== Fructose-bisphosphate aldolase (ALDOC), Chlorocebus sabaeus ==

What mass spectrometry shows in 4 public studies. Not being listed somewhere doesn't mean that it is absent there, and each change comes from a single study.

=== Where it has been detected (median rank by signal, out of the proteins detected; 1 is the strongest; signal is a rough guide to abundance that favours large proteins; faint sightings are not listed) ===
• COS-7 cells | no. 1100 of 7900 (1 study)
• Vero E6 cells (Chlorocebus sabaeus with Severe acute respiratory syndrome coronavirus 2) | no. 1600 of 4400 (3 studies, 840 to 4000)
• Vero E6 cells | no. 4100 of 6100 (1 study)